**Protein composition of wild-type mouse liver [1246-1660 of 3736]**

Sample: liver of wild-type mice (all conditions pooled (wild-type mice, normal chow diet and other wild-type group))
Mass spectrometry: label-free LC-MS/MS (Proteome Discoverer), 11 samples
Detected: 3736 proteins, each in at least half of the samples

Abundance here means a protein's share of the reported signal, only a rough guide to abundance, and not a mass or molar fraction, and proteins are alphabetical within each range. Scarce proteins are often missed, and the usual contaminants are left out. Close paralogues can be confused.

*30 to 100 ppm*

| Gene | Accession | Description |
| --- | --- | --- |
| Abcc3 | B2RX12 | ATP-binding cassette sub-family C member 3 |
| Abcf1 | Q6P542 | ATP-binding cassette sub-family F member 1 |
| Abhd11 | Q8K4F5 | sn-1-specific diacylglycerol lipase ABHD11 |
| Acat2 | Q8CAY6 | Acetyl-CoA acetyltransferase, cytosolic |
| Acnat1 | A2AKK5 | Acyl-coenzyme A amino acid N-acyltransferase 1 |
| Acot2 | Q9QYR9 | Acyl-coenzyme A thioesterase 2, mitochondrial |
| Acp1 | Q4VAI2 | Acid phosphatase 1, soluble |
| Adsl | Q3TMB8 | Adenylosuccinate lyase |
| Afmid | Q8K4H1 | Kynurenine formamidase |
| Akap1 | O08715 | A-kinase anchor protein 1, mitochondrial |
| Aldoc | P05063 | Fructose-bisphosphate aldolase C |
| Anxa1 | Q4FK88 | Annexin |
| Ap1m1 | P35585 | AP-1 complex subunit mu-1 |
| Ap3b1 | Q9Z1T1 | AP-3 complex subunit beta-1 |
| Aqp1 | Q02013 | Aquaporin-1 |
| Arf5 | P84084 | ADP-ribosylation factor 5 |
| Arfgap2 | Q99K28 | ADP-ribosylation factor GTPase-activating protein 2 |
| Arpc5 | Q3UC32 | Actin-related protein 2/3 complex subunit 5 |
| Asah1 | Q78P93 | Acid ceramidase |
| Aspg | A0JNU3 | 60 kDa lysophospholipase |
| Atad1 | Q9D5T0 | Outer mitochondrial transmembrane helix translocase |
| Atp5mj | P56379 | ATP synthase F(0) complex subunit j, mitochondrial |
| Atp6v1e1 | P50518 | V-type proton ATPase subunit E 1 |
| Bag3 | A6H663 | BCL2-associated athanogene 3 |
| Bckdhb | Q6P3A8 | 2-oxoisovalerate dehydrogenase subunit beta, mitochondrial |
| Bcl2l13 | P59017 | Bcl-2-like protein 13 |
| Blvra | Q9CY64 | Biliverdin reductase A |
| Btf3l4 | A2A7Z4 | Transcription factor BTF3 |
| Ca1 | P13634 | Carbonic anhydrase 1 |
| Ccar2 | Q8VDP4 | Cell cycle and apoptosis regulator protein 2 |
| Ccs | Q9WU84 | Copper chaperone for superoxide dismutase |
| Cdc42bpb | Q7TT50 | Serine/threonine-protein kinase MRCK beta |
| Cdk5rap3 | Q99LM2 | CDK5 regulatory subunit-associated protein 3 |
| Ceacam1 | P31809 | Cell adhesion molecule CEACAM1 |
| Cgn | E9QMC1 | Cingulin |
| Chd4 | Q5DTP7 | MKIAA4075 protein |
| Chm | Q9QXG2 | Rab proteins geranylgeranyltransferase component A 1 |
| Clec4f | P70194 | C-type lectin domain family 4 member F |
| Clint1 | Q5SUH7 | Clathrin interactor 1 |
| Clu | Q549A5 | Clusterin |
| Cmas | A0A0R4J0B4 | N-acylneuraminate cytidylyltransferase |
| Cope | O89079 | Coatomer subunit epsilon |
| Copz1 | Q542M2 | Coatomer subunit zeta |
| Cpped1 | Q8BFS6 | Serine/threonine-protein phosphatase CPPED1 |
| Crat | H7BX88 | Carnitine O-acetyltransferase |
| Csnk2a1 | Q60737 | Casein kinase II subunit alpha |
| Cstb | Q62426 | Cystatin-B |
| Cul1 | Q9WTX6 | Cullin-1 |
| Cyp4f14 | Q9EP75 | Leukotriene-B4 omega-hydroxylase 3 |
| Cyp7b1 | Q60991 | Cytochrome P450 7B1 |
| Dbnl | Q62418 | Drebrin-like protein |
| Dcps | Q9DAR7 | m7GpppX diphosphatase |
| Ddx17 | Q501J6 | Probable ATP-dependent RNA helicase DDX17 |
| Dnajc11 | Q5U458 | DnaJ homolog subfamily C member 11 |
| Dpp7 | Q9ET22 | Dipeptidyl peptidase 2 |
| Dusp3 | B1AQF4 | Dual specificity protein phosphatase |
| Dync1i2 | D6Q0F6 | Cytoplasmic dynein intermediate chain 2 isoform 2.2 |
| Ecpas | Q6PDI5 | Proteasome adapter and scaffold protein ECM29 |
| Eefsec | Q3UGH6 | Tr-type G domain-containing protein |
| Eftud2 | Q3U5Q3 | Tr-type G domain-containing protein |
| Eif4a3 | Q91VC3 | Eukaryotic initiation factor 4A-III |
| Eif5b | Q05D44 | Eukaryotic translation initiation factor 5B |
| Emc2 | Q9CRD2 | ER membrane protein complex subunit 2 |
| Epb41 | A2A841 | Protein 4.1 |
| Epn1 | Q80VP1 | Epsin-1 |
| Erc1 | F8VPM7 | ELKS/Rab6-interacting/CAST family member 1 |
| Erlin2 | Q8BFZ9 | Erlin-2 |
| Esyt1 | Q3U7R1 | Extended synaptotagmin-1 |
| Etf1 | Q3TDF8 | eRF1_1 domain-containing protein |
| Ewsr1 | Q5SUT0 | RNA-binding protein EWS |
| F2 | H7BX99 | Prothrombin |
| Fahd1 | Q8R0F8 | Oxaloacetate tautomerase FAHD1, mitochondrial |
| Fahd2a | Q3TC72 | Oxaloacetate tautomerase Fahd2a, mitochondrial |
| Fam136a | Q9CR98 | Protein FAM136A |
| Fam210a | Q8BGY7 | Protein FAM210A |
| Fis1 | G3X9U9 | Mitochondrial fission 1 protein |
| Fubp1 | A0A0G2JFY5 | Far upstream element-binding protein 1 |
| Galt | A2AMS3 | Galactose-1-phosphate uridylyltransferase |
| Gchfr | Q4VAF4 | GTP cyclohydrolase I feedback regulator |
| Get3 | O54984 | ATPase GET3 |
| Gm10320 | E9PW43 | Protein transport protein Sec61 subunit beta |
| Gm20547 | B8JJN0 | Predicted gene 20547 |
| Gm5409 | Q7M754 | Try10-like trypsinogen |
| Gmppb | Q8BTZ7 | Mannose-1-phosphate guanylyltransferase catalytic subunit beta |
| Gna11 | Q3UPA1 | Uncharacterized protein |
| Gna13 | P27601 | Guanine nucleotide-binding protein subunit alpha-13 |
| Gnai2 | P08752 | Guanine nucleotide-binding protein G(i) subunit alpha-2 |
| Golgb1 | B2RWW2 | Golgb1 protein |
| Gpd1l | Q3ULJ0 | Glycerol-3-phosphate dehydrogenase 1-like protein |
| Gpx4 | O70325 | Phospholipid hydroperoxide glutathione peroxidase GPX4 |
| Gsn | P13020 | Gelsolin |
| Gsr | Q3UB84 | Glutathione reductase |
| H2-Q10 | P01898 | H-2 class I histocompatibility antigen, Q10 alpha chain |
| H2az2 | Q3THW5 | Histone H2A.V |
| HC | A0A0B6VMB2 | MAb 31C6 heavy chain |
| Hm13 | Q9D8V0 | Signal peptide peptidase |
| Hmbs | P22907 | Porphobilinogen deaminase |
| Hnrnpul2 | Q00PI9 | Heterogeneous nuclear ribonucleoprotein U-like protein 2 |
| Hsd17b11 | Q9EQ06 | Estradiol 17-beta-dehydrogenase 11 |
| Huwe1 | Q7TMY8 | E3 ubiquitin-protein ligase HUWE1 |
| Idh3g | Q3TGZ3 | Isocitrate dehydrogenase |
| Idi1 | P58044 | Isopentenyl-diphosphate Delta-isomerase 1 |
| Ifi47 | Q61635 | GTP-binding protein |
| Ilk | O55222 | Scaffold protein ILK |
| Impa1 | Q9D066 | Inositol-1-monophosphatase |
| Impdh2 | Q3U9N8 | Inosine-5'-monophosphate dehydrogenase |
| Ipo5 | Q8BKC5 | Importin-5 |
| Irgm1 | Q60766 | Immunity-related GTPase family M protein 1 |
| Itga1 | Q3V3R4 | Integrin alpha-1 |
| Itih1 | Q61702 | Inter-alpha-trypsin inhibitor heavy chain H1 |
| Lamp2 | Q3UIW3 | Uncharacterized protein |
| Lhpp | Q9D7I5 | Phospholysine phosphohistidine inorganic pyrophosphate phosphatase |
| Lpp | Q8BFW7 | Lipoma-preferred partner homolog |
| Lrba | E9Q3Y4 | Lipopolysaccharide-responsive and beige-like anchor protein |
| Lum | P51885 | Lumican |
| Lyn | Q3TCS3 | Tyrosine-protein kinase |
| Lypla2 | Q9WTL7 | Acyl-protein thioesterase 2 |
| Man2b1 | Q3TBM1 | Alpha-mannosidase |
| Map2k2 | Q91YS7 | Dual-specificity mitogen-activated protein kinase kinase 2 |
| Mat2a | Q99J57 | S-adenosylmethionine synthase |
| Mix23 | Q8R3Q6 | Protein MIX23 |
| Mov10 | Q3TFC0 | AAA_12 domain-containing protein |
| Mrc1 | Q2HZ94 | Macrophage mannose receptor 1 |
| Mrps22 | Q9CXW2 | Small ribosomal subunit protein mS22 |
| Mrps27 | Q8BK72 | Small ribosomal subunit protein mS27 |
| Mtx2 | O88441 | Metaxin-2 |
| Mug2 | P28666 | Murinoglobulin-2 |
| Mybbp1a | Q7TPV4 | Myb-binding protein 1A |
| Myo6 | E9PVU0 | Unconventional myosin-VI |
| Naa15 | G3X8Y3 | N-alpha-acetyltransferase 15, NatA auxiliary subunit |
| Naga | Q9QWR8 | Alpha-N-acetylgalactosaminidase |
| Naglu | O88325 | Alpha-N-acetylglucosaminidase |
| Nap1l4 | Q8C1W9 | Uncharacterized protein |
| Napa | Q9DB05 | Alpha-soluble NSF attachment protein |
| Ndufa3 | Q9CQ91 | NADH dehydrogenase [ubiquinone] 1 alpha subcomplex subunit 3 |
| Ndufa5 | Q9CPP6 | NADH dehydrogenase [ubiquinone] 1 alpha subcomplex subunit 5 |
| Ndufb1 | P0DN34 | NADH dehydrogenase [ubiquinone] 1 beta subcomplex subunit 1 |
| Ndufb6 | A2AP31 | NADH dehydrogenase (Ubiquinone) 1 beta subcomplex, 6 |
| Ndufb7 | Q9CR61 | NADH dehydrogenase [ubiquinone] 1 beta subcomplex subunit 7 |
| Nisch | Q80TM9 | Nischarin |
| Nmt1 | O70310 | Glycylpeptide N-tetradecanoyltransferase 1 |
| Npepl1 | Q6NSR8 | Probable aminopeptidase NPEPL1 |
| Nploc4 | P60670 | Nuclear protein localization protein 4 homolog |
| Nsf | P46460 | Vesicle-fusing ATPase |
| Nudt19 | P11930 | Acyl-coenzyme A diphosphatase NUDT19 |
| Ociad1 | Q9CRD0 | OCIA domain-containing protein 1 |
| Otub1 | D3YWF6 | Ubiquitin thioesterase OTUB1 |
| Oxsm | Q148P2 | 3-oxoacyl-[acyl-carrier-protein] synthase, mitochondrial |
| Pacsin2 | Q9WVE8 | Protein kinase C and casein kinase substrate in neurons protein 2 |
| Pacsin3 | Q543N7 | Uncharacterized protein |
| Pals2 | Q9JLB0 | Protein PALS2 |
| Pdk2 | Q9JK42 | [Pyruvate dehydrogenase (acetyl-transferring)] kinase isozyme 2, mitochondrial |
| Pdlim1 | Q3TZ17 | Uncharacterized protein |
| Pdlim5 | Q8CI51 | PDZ and LIM domain protein 5 |
| Pfas | Q5SUR0 | Phosphoribosylformylglycinamidine synthase |
| Pfkfb1 | P70266 | 6-phosphofructo-2-kinase/fructose-2,6-bisphosphatase 1 |
| Pfkl | P12382 | ATP-dependent 6-phosphofructokinase, liver type |
| Pgm3 | Q3TFH8 | Phosphoacetylglucosamine mutase |
| Pitpna | J3QPW1 | Phosphatidylinositol transfer protein alpha isoform |
| Plaa | P27612 | Phospholipase A-2-activating protein |
| Plbd1 | A0A0R4J0B2 | Phospholipase B-like |
| Plin2 | Q9CY19 | Perilipin |
| Pmpcb | Q9CXT8 | Mitochondrial-processing peptidase subunit beta |
| Poldip2 | Q91VA6 | Polymerase delta-interacting protein 2 |
| Ppcs | Q8VDG5 | Phosphopantothenate--cysteine ligase |
| Ppif | Q99KR7 | Peptidyl-prolyl cis-trans isomerase F, mitochondrial |
| Ppm1a | P49443 | Protein phosphatase 1A |
| Prelp | Q9JK53 | Prolargin |
| Prpsap1 | B1AT82 | Phosphoribosyl pyrophosphate synthase-associated protein 1 |
| Prxl2a | Q9CYH2 | Peroxiredoxin-like 2A |
| Psmb3 | Q545G0 | Proteasome subunit beta |
| Psmb7 | Q5D098 | Proteasome subunit beta |
| Psmd5 | Q8BJY1 | 26S proteasome non-ATPase regulatory subunit 5 |
| Ptges2 | Q8BWM0 | Prostaglandin E synthase 2 |
| Ptges3 | Q3TJG6 | CS domain-containing protein |
| Ptma | Q8C2T3 | Uncharacterized protein |
| Ptprd | G3UY75 | Receptor-type tyrosine-protein phosphatase delta |
| Q5EBG8 | Q5EBG8 | Uncharacterized protein C1orf50 homolog |
| Rab18 | Q0PD38 | Ras-related protein Rab-18 |
| Rai14 | Q9EP71 | Ankycorbin |
| Ranbp2 | Q9ERU9 | E3 SUMO-protein ligase RanBP2 |
| Rmdn2 | Q8BSE0 | Regulator of microtubule dynamics protein 2 |
| Rpl18a | Q3THJ0 | 60S ribosomal protein L18a |
| Rpl30 | Q497D7 | Rpl30 protein |
| Rsu1 | Q01730 | Ras suppressor protein 1 |
| Rtn4ip1 | A0A0R4J0S3 | Reticulon-4-interacting protein 1, mitochondrial |
| Scfd1 | Q8BRF7 | Sec1 family domain-containing protein 1 |
| Sec16a | E9QAT4 | Protein transport protein Sec16A |
| Sec24d | Q6NXL1 | Sec24-related gene family, member D (S. cerevisiae) |
| Selenoo | B9EJ24 | Uncharacterized protein |
| Sema4g | Q9WUH7 | Semaphorin-4G |
| Sephs1 | Q8BH69 | Selenide, water dikinase 1 |
| Sepsecs | Q6P6M7 | O-phosphoseryl-tRNA(Sec) selenium transferase |
| Septin11 | Q8C1B7 | Septin-11 |
| Serpinb6a | F8WIV2 | Serine (or cysteine) peptidase inhibitor, clade B, member 6a |
| Serping1 | P97290 | Plasma protease C1 inhibitor |
| Sf3a1 | Q8K4Z5 | Splicing factor 3A subunit 1 |
| Slc22a30 | Q96LX3 | Solute carrier family 22, member 30 |
| Slc25a12 | Q8BH59 | Electrogenic aspartate/glutamate antiporter SLC25A12, mitochondrial |
| Slc25a42 | Q8R0Y8 | Mitochondrial coenzyme A transporter SLC25A42 |
| Slc26a1 | P58735 | Sulfate anion transporter 1 |
| Snrnp70 | A2RS68 | Small nuclear ribonucleoprotein 70 (U1) |
| Snrpb | P27048 | Small nuclear ribonucleoprotein-associated protein B |
| Soat2 | O88908 | Sterol O-acyltransferase 2 |
| Srgap2 | Q91Z67 | SLIT-ROBO Rho GTPase-activating protein 2 |
| Srpra | Q9DBG7 | Signal recognition particle receptor subunit alpha |
| Srr | Q9QZX7 | Serine racemase |
| Srrt | Q99MR6 | Serrate RNA effector molecule homolog |
| Srsf6 | Q3TWW8 | Serine/arginine-rich splicing factor 6 |
| Stat1 | Q8C3V4 | Signal transducer and activator of transcription |
| Strap | B2RUC7 | Serine/threonine kinase receptor associated protein |
| Sub1 | P11031 | Activated RNA polymerase II transcriptional coactivator p15 |
| Tbca | A0A1Y7VJ48 | Tubulin-specific chaperone A |
| Timm50 | Q9D880 | Mitochondrial import inner membrane translocase subunit TIM50 |
| Tmco1 | A0A0A6YVS2 | Calcium load-activated calcium channel |
| Tmed4 | Q8R1V4 | Transmembrane emp24 domain-containing protein 4 |
| Tmed9 | Q99KF1 | Transmembrane emp24 domain-containing protein 9 |
| Tmem214 | Q8BM55 | Transmembrane protein 214 |
| Tmpo | Q3UR33 | Uncharacterized protein |
| Tnxb | A0A5F8MPH8 | Tenascin XB |
| Tpd52l2 | A2AUD5 | Tumor protein D54 |
| Tpm3 | E9Q5J9 | Tropomyosin alpha-3 chain |
| Tra2b | F8WJG3 | Transformer-2 protein homolog beta |
| Tsta3 | Q5HZI6 | Tissue specific transplantation antigen P35B |
| Ttc39c | A0A3Q4EGC9 | Tetratricopeptide repeat protein 39C |
| Ube2l3 | Q3TIH9 | UBIQUITIN_CONJUGAT_2 domain-containing protein |
| Ufc1 | Q9CR09 | Ubiquitin-fold modifier-conjugating enzyme 1 |
| Ufl1 | Q8CCJ3 | E3 UFM1-protein ligase 1 |
| Umps | Q544K9 | Uridine monophosphate synthetase |
| Uqcr10 | Q5NCJ9 | Uncharacterized protein |
| Usp14 | E9PYI8 | Ubiquitin carboxyl-terminal hydrolase |
| Vdac3 | J3QMG3 | Voltage-dependent anion-selective channel protein 3 |
| Vps29 | Q9QZ88 | Vacuolar protein sorting-associated protein 29 |
| Wars | Q3UDG2 | WHEP-TRS domain-containing protein |
| Xpnpep1 | Q3UE92 | Xaa-Pro aminopeptidase 1 |
| Ythdf3 | Q8BYK6 | YTH domain-containing family protein 3 |
| Ywhah | P68510 | 14-3-3 protein eta |
| Ywhaq | A3KML3 | Tyrosine 3-monooxygenase/tryptophan 5-monooxygenase activation protein, theta polypeptide |

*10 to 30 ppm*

| Gene | Accession | Protein name |
| --- | --- | --- |
| Abcb10 | Q9JI39 | ATP-binding cassette sub-family B member 10, mitochondrial |
| Acot13 | Q9CQR4 | Acyl-coenzyme A thioesterase 13 |
| Acot4 | Q14DI6 | Acyl-CoA thioesterase 4 |
| Acss3 | Q14DH7 | Acyl-CoA synthetase short-chain family member 3, mitochondrial |
| Adrm1 | Q9JKV1 | Proteasomal ubiquitin receptor ADRM1 |
| Adss | B9EIE9 | Adenylosuccinate synthetase isozyme 2 |
| Afdn | Q9QZQ1 | Afadin |
| Agpat2 | Q059U0 | 1-acyl-sn-glycerol-3-phosphate acyltransferase |
| Ahnak | E9Q616 | AHNAK nucleoprotein (desmoyokin) |
| Alyref | O08583 | THO complex subunit 4 |
| Ap1g1 | Q8CBB7 | AP-1 complex subunit gamma |
| Ap2a1 | P17426 | AP-2 complex subunit alpha-1 |
| Apoo | Q9DCZ4 | MICOS complex subunit Mic26 |
| Arf4 | P61750 | ADP-ribosylation factor 4 |
| Arl8b | Q9CQW2 | ADP-ribosylation factor-like protein 8B |
| Atg3 | Q9CPX6 | Ubiquitin-like-conjugating enzyme ATG3 |
| Atg7 | Q3TM87 | Ubiquitin-like modifier-activating enzyme ATG7 |
| Atox1 | O08997 | Copper transport protein ATOX1 |
| Azgp1 | Q64726 | Zinc-alpha-2-glycoprotein |
| Bche | Q03311 | Cholinesterase |
| Blmh | Q8R016 | Bleomycin hydrolase |
| C8a | A2A998 | Complement component C8 alpha chain |
| Ca14 | Q9WVT6 | Carbonic anhydrase 14 |
| Cacybp | Q9CXW3 | Calcyclin-binding protein |
| Capn1 | Q3UDG8 | Uncharacterized protein |
| Capns1 | O88456 | Calpain small subunit 1 |
| Cdv3 | Q4VAA2 | Protein CDV3 |
| Chordc1 | Q9D1P4 | Cysteine and histidine-rich domain-containing protein 1 |
| Chp1 | P61022 | Calcineurin B homologous protein 1 |
| Ckb | Q04447 | Creatine kinase B-type |
| Clic1 | Q3TIP8 | Chloride intracellular channel protein |
| Copg2 | Q9QXK3 | Coatomer subunit gamma-2 |
| Cops2 | P61202 | COP9 signalosome complex subunit 2 |
| Cops3 | O88543 | COP9 signalosome complex subunit 3 |
| Coq7 | A0A140LIF0 | 5-demethoxyubiquinone hydroxylase, mitochondrial |
| Coro1c | Q5PPQ7 | Coronin |
| Coro7 | Q9D2V7 | Coronin-7 |
| Crk | Q64010 | Adapter molecule crk |
| Cul4a | Q3TCH7 | Cullin-4A |
| Cyp2t4 | D3Z7F6 | Cytochrome P450, family 2, subfamily t, polypeptide 4 |
| Dad1 | P61804 | Dolichyl-diphosphooligosaccharide--protein glycosyltransferase subunit DAD1 |
| Dcaf11 | Q91VU6 | DDB1- and CUL4-associated factor 11 |
| Dctn2 | Q3TPZ5 | Uncharacterized protein |
| Ddx19a | Q61655 | ATP-dependent RNA helicase DDX19A |
| Derl1 | Q3UGB8 | Derlin |
| Dhcr7 | Q4FJX5 | Dhcr7 protein |
| Diaph1 | E9PV41 | Protein diaphanous homolog 1 |
| Dlg1 | Q811D0 | Disks large homolog 1 |
| Dnajc13 | G3X922 | DnaJ heat shock protein family (Hsp40) member C13 |
| Drg1 | P32233 | Developmentally-regulated GTP-binding protein 1 |
| Dtx3l | Q3UIR3 | E3 ubiquitin-protein ligase DTX3L |
| Eif1a | A0A494BB95 | Eukaryotic translation initiation factor 1A |
| Eif4e | Q8C470 | Uncharacterized protein |
| Emc7 | Q9EP72 | Endoplasmic reticulum membrane protein complex subunit 7 |
| Eps8l2 | Q99K30 | Epidermal growth factor receptor kinase substrate 8-like protein 2 |
| Fabp4 | P04117 | Fatty acid-binding protein, adipocyte |
| Fads1 | Q920L1 | Acyl-CoA (8-3)-desaturase |
| Fads2 | Q9Z0R9 | Acyl-CoA 6-desaturase |
| Fam234a | Q8C0Z1 | Protein FAM234A |
| Fus | P56959 | RNA-binding protein FUS |
| Gch1 | Q3UC70 | GTP_cyclohydroI domain-containing protein |
| Gimap4 | Q99JY3 | GTPase IMAP family member 4 |
| Gjb1 | P28230 | Gap junction beta-1 protein |
| Glrx5 | Q80Y14 | Glutaredoxin-related protein 5, mitochondrial |
| Gm27029 | A2A4P3 | Predicted gene, 27029 |
| Gm5478 | A0A2R8VHP3 | Predicted pseudogene 5478 |
| Gmppa | Q3UNC0 | NTP_transferase domain-containing protein |
| Gnb1 | H3BKR2 | Guanine nucleotide-binding protein G(I)/G(S)/G(T) subunit beta-1 |
| Golga2 | E9PUQ5 | Golgin subfamily A member 2 |
| Gorasp2 | Q99JX3 | Golgi reassembly-stacking protein 2 |
| Gpam | Q61586 | Glycerol-3-phosphate acyltransferase 1, mitochondrial |
| Gps1 | G3UXW9 | COP9 signalosome complex subunit 1 |
| Gripap1 | Q8VD04 | GRIP1-associated protein 1 |
| Hdhd5 | Q91WM2 | Haloacid dehalogenase-like hydrolase domain-containing 5 |
| Helz2 | A2AS03 | Helicase with zinc finger domain 2 |
| Hmox2 | Q3U6W4 | Heme oxygenase |
| Hnmt | A2AQK4 | Histamine N-methyltransferase |
| Hnrnpll | Q921F4 | Heterogeneous nuclear ribonucleoprotein L-like |
| Hnrnpr | Q8VHM5 | Heterogeneous nuclear ribonucleoprotein R |
| Hpgd | Q8VCC1 | 15-hydroxyprostaglandin dehydrogenase [NAD(+)] |
| Hspa4l | P48722 | Heat shock 70 kDa protein 4L |
| Igh | Q58E61 | Igh protein |
| Ist1 | Q9CX00 | IST1 homolog |
| Larp1 | Z4YJT3 | La-related protein 1 |
| Lin7a | Q8JZS0 | Protein lin-7 homolog A |
| Lrrc47 | B1AX98 | Leucine rich repeat containing 47 |
| Lss | Q8BLN5 | Lanosterol synthase |
| M6pr | Q3UF03 | Uncharacterized protein |
| Magt1 | A2ADH1 | Magnesium transporter protein 1 |
| Man1a1 | P45700 | Mannosyl-oligosaccharide 1,2-alpha-mannosidase IA |
| Mapk1 | Q3UF82 | Mitogen-activated protein kinase |
| Mapk3 | Q63844 | Mitogen-activated protein kinase 3 |
| Mapre1 | Q3U4H0 | Uncharacterized protein |
| Mat2b | Q99LB6 | Methionine adenosyltransferase 2 subunit beta |
| Mbl2 | Q3UEK1 | Uncharacterized protein |
| Mcee | Q9D1I5 | Methylmalonyl-CoA epimerase, mitochondrial |
| Mcfd2 | D0EW11 | Multiple coagulation factor deficiency 2 isoform 1 |
| Mgll | D3YYS6 | Monoglyceride lipase |
| Mlec | Q6ZQI3 | Malectin |
| Mocos | Q14CH1 | Molybdenum cofactor sulfurase |
| Mrpl15 | Q9CPR5 | Large ribosomal subunit protein uL15m |
| Mrpl19 | Q9D338 | Large ribosomal subunit protein bL19m |
| Mrps5 | Q99N87 | Small ribosomal subunit protein uS5m |
| Mtnd5 | P03921 | NADH-ubiquinone oxidoreductase chain 5 |
| Mtpn | P62774 | Myotrophin |
| Nags | Q8R4H7 | N-acetylglutamate synthase, mitochondrial |
| Ndufaf2 | Q59J78 | NADH dehydrogenase [ubiquinone] 1 alpha subcomplex assembly factor 2 |
| Ndufs5 | Q99LY9 | NADH dehydrogenase [ubiquinone] iron-sulfur protein 5 |
| Nfu1 | Q9QZ23 | NFU1 iron-sulfur cluster scaffold homolog, mitochondrial |
| Nln | Q91YP2 | Neurolysin, mitochondrial |
| Nop58 | Q6DFW4 | Nucleolar protein 58 |
| Nqo1 | Q64669 | NAD(P)H dehydrogenase [quinone] 1 |
| Nt5c | Q9JM14 | 5'(3')-deoxyribonucleotidase, cytosolic type |
| Pafah2 | Q3UNQ4 | Platelet-activating factor acetylhydrolase |
| Pak2 | Q8CIN4 | Serine/threonine-protein kinase PAK 2 |
| Paqr9 | Q6TCG2 | Membrane progesterone receptor epsilon |
| Parp9 | Q8CAS9 | Protein mono-ADP-ribosyltransferase PARP9 |
| Parva | Q9EPC1 | Alpha-parvin |
| Pcyt1a | P49586 | Choline-phosphate cytidylyltransferase A |
| Pdcd4 | Q61823 | Programmed cell death protein 4 |
| Pex14 | Q9R0A0 | Peroxisomal membrane protein PEX14 |
| Pex16 | Q91XC9 | Peroxisomal membrane protein PEX16 |
| Pgrmc2 | Q80UU9 | Membrane-associated progesterone receptor component 2 |
| Pitpnb | Q8JZZ5 | Phosphatidylinositol transfer protein beta isoform |
| Plxnb2 | B2RXS4 | Plexin-B2 |
| Pnpt1 | Q3TST0 | S1 motif domain-containing protein |
| Pon2 | Q62086 | Serum paraoxonase/arylesterase 2 |
| Prkaca | P05132 | cAMP-dependent protein kinase catalytic subunit alpha |
| Prpf19 | Q99KP6 | Pre-mRNA-processing factor 19 |
| Prrc1 | Q3UPH1 | Protein PRRC1 |
| Ptcd3 | Q14C51 | Small ribosomal subunit protein mS39 |
| Ptpa | P58389 | Serine/threonine-protein phosphatase 2A activator |
| Purb | O35295 | Transcriptional regulator protein Pur-beta |
| Pxmp2 | Q5D073 | Peroxisomal membrane protein 2 |
| Rbbp9 | Q80YU9 | Retinoblastoma binding protein 9 |
| Rbm3 | O89086 | RNA-binding protein 3 |
| Rnf213 | E9Q555 | E3 ubiquitin-protein ligase RNF213 |
| Rps27 | Q6ZWU9 | Small ribosomal subunit protein eS27 |
| Ruvbl1 | Q3U1C2 | RuvB-like helicase |
| S100a9 | Q3UP42 | Uncharacterized protein |
| Sarnp | Q9D1J3 | SAP domain-containing ribonucleoprotein |
| Scarb1 | Q61009 | Scavenger receptor class B member 1 |
| Serpinf2 | Q5ND36 | Serine or cysteine peptidase inhibitor clade F member 2 |
| Sfxn2 | Q3UC14 | Sidoreflexin |
| Sgpl1 | Q69ZN1 | MKIAA1252 protein |
| Slc16a1 | Q8C2E6 | MFS domain-containing protein |
| Slco2b1 | Q8BXB6 | Solute carrier organic anion transporter family member 2B1 |
| Snx12 | Q3TGS7 | Sorting nexin-12 |
| Snx6 | Q6P8X1 | Sorting nexin-6 |
| Sorbs2 | A0A0S3CWK3 | NArgBP2 |
| Srm | Q64674 | Spermidine synthase |
| Srsf5 | O35326 | Serine/arginine-rich splicing factor 5 |
| Ssbp1 | Q8R2K3 | Single-stranded DNA binding protein 1 |
| Ssr3 | Q4FK79 | Ssr3 protein |
| Stat5b | P42232 | Signal transducer and activator of transcription 5B |
| Stau1 | Q3TJ07 | Uncharacterized protein |
| Stom | P54116 | Stomatin |
| Sts | P50427 | Steryl-sulfatase |
| Stt3b | A0A0R4J0D3 | Dolichyl-diphosphooligosaccharide--protein glycosyltransferase subunit STT3B |
| Sult1b1 | Q9QWG7 | Sulfotransferase 1B1 |
| Syap1 | Q3U3B9 | BSD domain-containing protein |
| Tex2 | Q6ZPJ0 | Testis-expressed protein 2 |
| Tfr2 | Q9JKX3 | Transferrin receptor protein 2 |
| Tial1 | Q921W2 | Nucleolysin TIAR |
| Tjp2 | A0A3B2WBH9 | Tight junction protein ZO-2 |
| Tmbim6 | E0CZE8 | Bax inhibitor 1 |
| Tmed5 | Q9CXE7 | Transmembrane emp24 domain-containing protein 5 |
| Tor1aip2 | Q8BYU6 | Torsin-1A-interacting protein 2 |
| Tpm4 | Q6IRU2 | Tropomyosin alpha-4 chain |
| Txndc12 | Q9CQU0 | Thioredoxin domain-containing protein 12 |
| Ube2v2 | Q9D2M8 | Ubiquitin-conjugating enzyme E2 variant 2 |
| Ugt1a6 | Q64435 | UDP-glucuronosyltransferase 1A6 |
| Ugt3a1 | Q3UP75 | UDP-glucuronosyltransferase 3A1 |
| Usp10 | P52479 | Ubiquitin carboxyl-terminal hydrolase 10 |
| Wbp2 | Q3TRG5 | GRAM domain-containing protein |
| Xpo1 | Q6P5F9 | Exportin-1 |
| Zbed5 | D3Z5B1 | Zinc finger, BED type-containing 5 |